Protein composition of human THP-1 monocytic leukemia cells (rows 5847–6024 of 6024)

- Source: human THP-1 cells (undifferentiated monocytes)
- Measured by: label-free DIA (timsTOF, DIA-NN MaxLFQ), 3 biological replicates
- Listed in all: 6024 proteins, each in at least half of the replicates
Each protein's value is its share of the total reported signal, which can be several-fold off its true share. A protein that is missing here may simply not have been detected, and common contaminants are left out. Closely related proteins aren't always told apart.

| rank | gene name | accession | protein name | share (ppm) |
| --- | --- | --- | --- | --- |
| 5847 | PRR12 | Q9ULL5 | Proline-rich protein 12 | 3.7 |
| 5848 | ETV3 | P41162 | ETS translocation variant 3 | 3.7 |
| 5849 | COL2A1 | P02458 | Collagen alpha-1(II) chain | 3.7 |
| 5850 | DUS1L | Q6P1R4 | tRNA-dihydrouridine(16/17) synthase [NAD(P)(+)]-like | 3.7 |
| 5851 | SLC5A6 | Q9Y289 | Sodium-dependent multivitamin transporter | 3.7 |
| 5852 | RPUSD4 | Q96CM3 | Pseudouridylate synthase RPUSD4, mitochondrial | 3.7 |
| 5853 | R3HCC1 | Q9Y3T6 | R3H and coiled-coil domain-containing protein 1 | 3.7 |
| 5854 | RFX2 | P48378 | DNA-binding protein RFX2 | 3.7 |
| 5855 | NAT14 | Q8WUY8 | Probable N-acetyltransferase 14 | 3.6 |
| 5856 | RGP1 | Q92546 | RAB6A-GEF complex partner protein 2 | 3.6 |
| 5857 | EXOG | Q9Y2C4 | Nuclease EXOG, mitochondrial | 3.6 |
| 5858 | CGREF1 | Q99674 | Cell growth regulator with EF hand domain protein 1 | 3.6 |
| 5859 | SERGEF | Q9UGK8 | Secretion-regulating guanine nucleotide exchange factor | 3.6 |
| 5860 | CNPY4 | Q8N129 | Protein canopy homolog 4 | 3.6 |
| 5861 | TNRC6A | Q8NDV7 | Trinucleotide repeat-containing gene 6A protein | 3.6 |
| 5862 | USP34 | Q70CQ2 | Ubiquitin carboxyl-terminal hydrolase 34 | 3.5 |
| 5863 | SACS | Q9NZJ4 | Sacsin | 3.5 |
| 5864 | SLC25A35 | Q3KQZ1 | Solute carrier family 25 member 35 | 3.5 |
| 5865 | UBTD1 | Q9HAC8 | Ubiquitin domain-containing protein 1 | 3.5 |
| 5866 | SLC38A7 | Q9NVC3 | Sodium-coupled neutral amino acid transporter 7 | 3.5 |
| 5867 | NDUFAF7 | Q7L592 | Protein arginine methyltransferase NDUFAF7, mitochondrial | 3.5 |
| 5868 | COMMD1 | Q8N668 | COMM domain-containing protein 1 | 3.5 |
| 5869 | KANSL3 | Q9P2N6 | KAT8 regulatory NSL complex subunit 3 | 3.5 |
| 5870 | DHX34 | Q14147 | Probable ATP-dependent RNA helicase DHX34 | 3.5 |
| 5871 | SNRK | Q9NRH2 | SNF-related serine/threonine-protein kinase | 3.5 |
| 5872 | HAUS7 | Q99871 | HAUS augmin-like complex subunit 7 | 3.5 |
| 5873 | ITPKA | P23677 | Inositol-trisphosphate 3-kinase A | 3.4 |
| 5874 | ARHGAP19 | Q14CB8 | Rho GTPase-activating protein 19 | 3.4 |
| 5875 | PRRC2B | Q5JSZ5 | Protein PRRC2B | 3.4 |
| 5876 | REEP3 | Q6NUK4 | Receptor expression-enhancing protein 3 | 3.4 |
| 5877 | HMGXB4 | Q9UGU5 | HMG domain-containing protein 4 | 3.4 |
| 5878 | DHRS1 | Q96LJ7 | Dehydrogenase/reductase SDR family member 1 | 3.4 |
| 5879 | DROSHA | Q9NRR4 | Ribonuclease 3 | 3.4 |
| 5880 | IFT81 | Q8WYA0 | Intraflagellar transport protein 81 homolog | 3.4 |
| 5881 | LPGAT1 | Q92604 | Acyl-CoA:lysophosphatidylglycerol acyltransferase 1 | 3.4 |
| 5882 | GPR180 | Q86V85 | Integral membrane protein GPR180 | 3.4 |
| 5883 | MAP3K3 | Q99759 | Mitogen-activated protein kinase kinase kinase 3 | 3.4 |
| 5884 | SLC31A1 | O15431 | High affinity copper uptake protein 1 | 3.4 |
| 5885 | ATRIP | Q8WXE1 | ATR-interacting protein | 3.4 |
| 5886 | GPC4 | O75487 | Glypican-4 | 3.4 |
| 5887 | SLC15A4 | Q8N697 | Solute carrier family 15 member 4 | 3.3 |
| 5888 | RAD51AP1 | Q96B01 | RAD51-associated protein 1 | 3.3 |
| 5889 | TGFBI | Q15582 | Transforming growth factor-beta-induced protein ig-h3 | 3.3 |
| 5890 | KIF21A | Q7Z4S6 | Kinesin-like protein KIF21A | 3.3 |
| 5891 | BTD | P43251 | Biotinidase | 3.3 |
| 5892 | DOCK7 | Q96N67 | Dedicator of cytokinesis protein 7 | 3.3 |
| 5893 | TYW1B/TYW1 | Q6NUM6 | S-adenosyl-L-methionine-dependent tRNA 4-demethylwyosine synthase TYW1B | 3.3 |
| 5894 | APPL2 | Q8NEU8 | DCC-interacting protein 13-beta | 3.3 |
| 5895 | ZNF385A | Q96PM9 | Zinc finger protein 385A | 3.3 |
| 5896 | ZCRB1 | Q8TBF4 | Zinc finger CCHC-type and RNA-binding motif-containing protein 1 | 3.3 |
| 5897 | GTPBP6 | O43824 | Putative GTP-binding protein 6 | 3.3 |
| 5898 | PARG | Q86W56 | Poly(ADP-ribose) glycohydrolase | 3.3 |
| 5899 | IFIH1 | Q9BYX4 | Interferon-induced helicase C domain-containing protein 1 | 3.3 |
| 5900 | IGSF8 | Q969P0 | Immunoglobulin superfamily member 8 | 3.3 |
| 5901 | DCP1B | Q8IZD4 | mRNA-decapping enzyme 1B | 3.3 |
| 5902 | SMPD1 | P17405 | Sphingomyelin phosphodiesterase | 3.2 |
| 5903 | WDFY3 | Q8IZQ1 | WD repeat and FYVE domain-containing protein 3 | 3.2 |
| 5904 | SRR | Q9GZT4 | Serine racemase | 3.2 |
| 5905 | CFI | P05156 | Complement factor I | 3.2 |
| 5906 | FAM234A | Q9H0X4 | Protein FAM234A | 3.2 |
| 5907 | TMEM115 | Q12893 | Transmembrane protein 115 | 3.2 |
| 5908 | TOR2A | Q5JU69 | Torsin-2A | 3.2 |
| 5909 | TSEN15 | Q8WW01 | tRNA-splicing endonuclease subunit Sen15 | 3.2 |
| 5910 | LETMD1 | Q6P1Q0 | LETM1 domain-containing protein 1 | 3.2 |
| 5911 | HECA | Q9UBI9 | Headcase protein homolog | 3.2 |
| 5912 | SPRY2 | O43597 | Protein sprouty homolog 2 | 3.2 |
| 5913 | MTFR2 | Q6P444 | Mitochondrial fission regulator 2 | 3.2 |
| 5914 | TRPM2 | O94759 | Transient receptor potential cation channel subfamily M member 2 | 3.2 |
| 5915 | GORAB | Q5T7V8 | RAB6-interacting golgin | 3.2 |
| 5916 | TMEM259 | Q4ZIN3 | Membralin | 3.2 |
| 5917 | MTMR1 | Q13613 | Phosphatidylinositol-3-phosphate phosphatase MTMR1 | 3.1 |
| 5918 | SPNS3 | Q6ZMD2 | Protein spinster homolog 3 | 3.1 |
| 5919 | RNF13 | O43567 | E3 ubiquitin-protein ligase RNF13 | 3.1 |
| 5920 | AGAP3 | Q96P47 | Arf-GAP with GTPase, ANK repeat and PH domain-containing protein 3 | 3.1 |
| 5921 | SLC9A1 | P19634 | Sodium/hydrogen exchanger 1 | 3.1 |
| 5922 | ERICH1 | Q86X53 | Glutamate-rich protein 1 | 3.1 |
| 5923 | ZNF740 | Q8NDX6 | Zinc finger protein 740 | 3.1 |
| 5924 | EEIG2 | Q5T8I3 | EEIG family member 2 | 3.1 |
| 5925 | CEP44 | Q9C0F1 | Centrosomal protein of 44 kDa | 3 |
| 5926 | GIMAP2 | Q9UG22 | GTPase IMAP family member 2 | 3 |
| 5927 | DHRS11 | Q6UWP2 | Dehydrogenase/reductase SDR family member 11 | 3 |
| 5928 | FAM8A1 | Q9UBU6 | Protein FAM8A1 | 3 |
| 5929 | TAF1 | P21675 | Transcription initiation factor TFIID subunit 1 | 3 |
| 5930 | ARHGAP26 | Q9UNA1 | Rho GTPase-activating protein 26 | 3 |
| 5931 | AP3M2 | P53677 | AP-3 complex subunit mu-2 | 3 |
| 5932 | DLL1 | O00548 | Delta-like protein 1 | 3 |
| 5933 | PADI2 | Q9Y2J8 | Protein-arginine deiminase type-2 | 3 |
| 5934 | ARL15 | Q9NXU5 | ADP-ribosylation factor-like protein 15 | 2.9 |
| 5935 | PUS3 | Q9BZE2 | tRNA pseudouridine(38/39) synthase | 2.9 |
| 5936 | GGNBP2 | Q9H3C7 | Gametogenetin-binding protein 2 | 2.9 |
| 5937 | ANKRD13D | Q6ZTN6 | Ankyrin repeat domain-containing protein 13D | 2.9 |
| 5938 | HSPG2 | P98160 | Basement membrane-specific heparan sulfate proteoglycan core protein | 2.9 |
| 5939 | BMP8B | P34820 | Bone morphogenetic protein 8B | 2.9 |
| 5940 | RNF34 | Q969K3 | E3 ubiquitin-protein ligase RNF34 | 2.8 |
| 5941 | FCHSD2 | O94868 | F-BAR and double SH3 domains protein 2 | 2.8 |
| 5942 | TMEM106A | Q96A25 | Transmembrane protein 106A | 2.8 |
| 5943 | FCSK | Q8N0W3 | L-fucose kinase | 2.8 |
| 5944 | TMOD1 | P28289 | Tropomodulin-1 | 2.7 |
| 5945 | OBSL1 | O75147 | Obscurin-like protein 1 | 2.7 |
| 5946 | MLLT10 | P55197 | Protein AF-10 | 2.7 |
| 5947 | NXT1 | Q9UKK6 | NTF2-related export protein 1 | 2.7 |
| 5948 | POC1A | Q8NBT0 | POC1 centriolar protein homolog A | 2.7 |
| 5949 | USP40 | Q9NVE5 | Ubiquitin carboxyl-terminal hydrolase 40 | 2.7 |
| 5950 | MAPKAP1 | Q9BPZ7 | Target of rapamycin complex 2 subunit MAPKAP1 | 2.7 |
| 5951 | DGKH | Q86XP1 | Diacylglycerol kinase eta | 2.7 |
| 5952 | KCMF1 | Q9P0J7 | E3 ubiquitin-protein ligase KCMF1 | 2.7 |
| 5953 | IFT122 | Q9HBG6 | Intraflagellar transport protein 122 homolog | 2.7 |
| 5954 | MTFMT | Q96DP5 | Methionyl-tRNA formyltransferase, mitochondrial | 2.7 |
| 5955 | PWWP3A | Q2TAK8 | PWWP domain-containing DNA repair factor 3A | 2.7 |
| 5956 | NME6 | O75414 | Nucleoside diphosphate kinase 6 | 2.7 |
| 5957 | TMEM164 | Q5U3C3 | Transmembrane protein 164 | 2.6 |
| 5958 | REPIN1 | Q9BWE0 | DNA-binding protein REPIN1 | 2.6 |
| 5959 | ATF2 | P15336 | Cyclic AMP-dependent transcription factor ATF-2 | 2.6 |
| 5960 | ADNP2 | Q6IQ32 | Activity-dependent neuroprotector homeobox protein 2 | 2.6 |
| 5961 | MFSD8 | Q8NHS3 | Major facilitator superfamily domain-containing protein 8 | 2.6 |
| 5962 | CDK5RAP2 | Q96SN8 | CDK5 regulatory subunit-associated protein 2 | 2.6 |
| 5963 | CINP | Q9BW66 | Cyclin-dependent kinase 2-interacting protein | 2.5 |
| 5964 | CHPF | Q8IZ52 | Chondroitin sulfate synthase 2 | 2.5 |
| 5965 | PIGO | Q8TEQ8 | GPI ethanolamine phosphate transferase 3, catalytic subunit | 2.5 |
| 5966 | ERF | P50548 | ETS domain-containing transcription factor ERF | 2.5 |
| 5967 | CDK16 | Q00536 | Cyclin-dependent kinase 16 | 2.5 |
| 5968 | MPV17L2 | Q567V2 | Mpv17-like protein 2 | 2.5 |
| 5969 | QSER1 | Q2KHR3 | Glutamine and serine-rich protein 1 | 2.5 |
| 5970 | USP1 | O94782 | Ubiquitin carboxyl-terminal hydrolase 1 | 2.5 |
| 5971 | PROSER1 | Q86XN7 | Proline and serine-rich protein 1 | 2.5 |
| 5972 | MTFP1 | Q9UDX5 | Mitochondrial fission process protein 1 | 2.5 |
| 5973 | STAT5A | P42229 | Signal transducer and activator of transcription 5A | 2.4 |
| 5974 | SLC49A4 | Q96SL1 | Solute carrier family 49 member 4 | 2.4 |
| 5975 | TMEM222 | Q9H0R3 | Transmembrane protein 222 | 2.4 |
| 5976 | ITPR3 | Q14573 | Inositol 1,4,5-trisphosphate-gated calcium channel ITPR3 | 2.4 |
| 5977 | MAP3K5 | Q99683 | Mitogen-activated protein kinase kinase kinase 5 | 2.4 |
| 5978 | MED9 | Q9NWA0 | Mediator of RNA polymerase II transcription subunit 9 | 2.4 |
| 5979 | CHCHD6 | Q9BRQ6 | MICOS complex subunit MIC25 | 2.4 |
| 5980 | XPR1 | Q9UBH6 | Solute carrier family 53 member 1 | 2.4 |
| 5981 | TRMT10A | Q8TBZ6 | tRNA methyltransferase 10 homolog A | 2.3 |
| 5982 | FHL1 | Q13642 | Four and a half LIM domains protein 1 | 2.3 |
| 5983 | MND1 | Q9BWT6 | Meiotic nuclear division protein 1 homolog | 2.3 |
| 5984 | PRMT9 | Q6P2P2 | Protein arginine N-methyltransferase 9 | 2.3 |
| 5985 | THBS1 | P07996 | Thrombospondin-1 | 2.3 |
| 5986 | GAB2 | Q9UQC2 | GRB2-associated-binding protein 2 | 2.3 |
| 5987 | KANSL2 | Q9H9L4 | KAT8 regulatory NSL complex subunit 2 | 2.2 |
| 5988 | CD68 | P34810 | Macrosialin | 2.2 |
| 5989 | MADD | Q8WXG6 | MAP kinase-activating death domain protein | 2.2 |
| 5990 | PRKAR2B | P31323 | cAMP-dependent protein kinase type II-beta regulatory subunit | 2.2 |
| 5991 | UMAD1 | C9J7I0 | UBAP1-MVB12-associated (UMA)-domain containing protein 1 | 2.2 |
| 5992 | PMS1 | P54277 | PMS1 protein homolog 1 | 2.2 |
| 5993 | PI4K2B | Q8TCG2 | Phosphatidylinositol 4-kinase type 2-beta | 2.1 |
| 5994 | HLTF | Q14527 | Helicase-like transcription factor | 2.1 |
| 5995 | ZNF646 | O15015 | Zinc finger protein 646 | 2.1 |
| 5996 | RNF146 | Q9NTX7 | E3 ubiquitin-protein ligase RNF146 | 2.1 |
| 5997 | DVL2 | O14641 | Segment polarity protein dishevelled homolog DVL-2 | 2.1 |
| 5998 | CLN3 | Q13286 | Battenin | 2 |
| 5999 | ADAM15 | Q13444 | Disintegrin and metalloproteinase domain-containing protein 15 | 2 |
| 6000 | RNF170 | Q96K19 | E3 ubiquitin-protein ligase RNF170 | 2 |
| 6001 | RANGRF | Q9HD47 | Ran guanine nucleotide release factor | 1.9 |
| 6002 | ZNF511 | Q8NB15 | Zinc finger protein 511 | 1.9 |
| 6003 | VSIR | Q9H7M9 | V-type immunoglobulin domain-containing suppressor of T-cell activation | 1.9 |
| 6004 | TTF2 | Q9UNY4 | Transcription termination factor 2 | 1.9 |
| 6005 | ABHD4 | Q8TB40 | (Lyso)-N-acylphosphatidylethanolamine lipase | 1.9 |
| 6006 | TUBB3 | Q13509 | Tubulin beta-3 chain | 1.9 |
| 6007 | TTC14 | Q96N46 | Tetratricopeptide repeat protein 14 | 1.9 |
| 6008 | CTIF | O43310 | CBP80/20-dependent translation initiation factor | 1.9 |
| 6009 | SDHAF2 | Q9NX18 | Succinate dehydrogenase assembly factor 2, mitochondrial | 1.8 |
| 6010 | CCNT2 | O60583 | Cyclin-T2 | 1.7 |
| 6011 | C2CD2L | O14523 | Phospholipid transfer protein C2CD2L | 1.7 |
| 6012 | CRYBG3 | Q68DQ2 | Very large A-kinase anchor protein | 1.7 |
| 6013 | NKD2 | Q969F2 | Protein naked cuticle homolog 2 | 1.7 |
| 6014 | FBXO45 | P0C2W1 | F-box/SPRY domain-containing protein 1 | 1.6 |
| 6015 | PBX3 | P40426 | Pre-B-cell leukemia transcription factor 3 | 1.6 |
| 6016 | PRELID3B | Q9Y3B1 | PRELI domain containing protein 3B | 1.6 |
| 6017 | CALCOCO1 | Q9P1Z2 | Calcium-binding and coiled-coil domain-containing protein 1 | 1.5 |
| 6018 | ZNHIT6 | Q9NWK9 | Box C/D snoRNA protein 1 | 1.5 |
| 6019 | C1orf43 | Q9BWL3 | Protein C1orf43 | 1.5 |
| 6020 | TTF1 | Q15361 | Transcription termination factor 1 | 1.4 |
| 6021 | SENP6 | Q9GZR1 | Sentrin-specific protease 6 | 1.4 |
| 6022 | NPRL2 | Q8WTW4 | GATOR1 complex protein NPRL2 | 1.3 |
| 6023 | MTA3 | Q9BTC8 | Metastasis-associated protein MTA3 | 1.2 |
| 6024 | MXRA7 | P84157 | Matrix-remodeling-associated protein 7 | 0.91 |